## Danio rerio wu:fk65c09

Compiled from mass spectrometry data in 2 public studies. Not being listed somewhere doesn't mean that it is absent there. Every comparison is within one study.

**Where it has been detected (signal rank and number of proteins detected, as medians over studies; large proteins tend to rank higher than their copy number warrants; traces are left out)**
- atrium | rank 900 of 5300 (1 study)
- ventricle | rank 1400 of 5000 (1 study)
- eye | rank 1400 of 2700 (1 study)